## Os07g0617800, alanine transaminase in Oryza sativa

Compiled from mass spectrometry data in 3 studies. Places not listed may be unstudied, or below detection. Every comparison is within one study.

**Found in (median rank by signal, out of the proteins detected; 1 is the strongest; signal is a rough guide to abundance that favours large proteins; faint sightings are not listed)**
- seedling  #520 of 4200 (1 study)
- shoot  #930 of 4300 (1 study)
- shoot (Oryza sativa with Rhizoctonia solani)  #1000 of 4300 (1 study)
- seed  #4200 of 6000 (1 study)